Title: Macaca mulatta CCT2 (T-complex protein 1 subunit beta) [F7GQC0]

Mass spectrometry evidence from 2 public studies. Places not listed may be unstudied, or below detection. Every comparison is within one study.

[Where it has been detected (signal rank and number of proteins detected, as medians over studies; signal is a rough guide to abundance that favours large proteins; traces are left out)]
* pituitary gland  #540 of 7200 (1 study)
* spleen  #510 of 6400 (1 study)
* hypothalamus  #500 of 6100 (1 study)
* ovary  #460 of 4400 (1 study)
* thymus  #580 of 6800 (1 study)
* adrenal gland  #620 of 7100 (1 study)
* hippocampus  #570 of 5800 (1 study)
* fallopian tube  #610 of 6400 (1 study)
* supramarginal gyrus  #610 of 6200 (1 study)
* uterus  #570 of 4800 (1 study)
* stomach  #680 of 6600 (1 study)
* aortic arch  #630 of 4800 (1 study)
* cecum  #750 of 6500 (1 study)
* frontal pole  #720 of 6000 (1 study)
* superior temporal gyrus  #740 of 6000 (1 study)
* duodenum  #760 of 5900 (1 study)
* skin of back  #740 of 5300 (1 study)
* kidney  #800 of 5900 (1 study)
* lung  #820 of 6200 (1 study)
* liver  #770 of 4900 (1 study)
* ileocecum  #810 of 5300 (1 study)
* femoral artery  #700 of 3500 (1 study)
* carotid artery  #800 of 4500 (1 study)
* pancreas  #1000 of 5300 (1 study)
* dorsolateral prefrontal cortex  #460 of 1100 (1 study)
* entorhinal cortex  #500 of 1300 (1 study)
* thyroid gland  #1000 of 5000 (1 study)
* femoral vein  #830 of 3300 (1 study)
* primary visual cortex  #510 of 1200 (1 study)
* heart  #960 of 3300 (1 study)
* facial skin  #1300 of 3400 (1 study)
* skeletal muscle  #1200 of 2000 (1 study)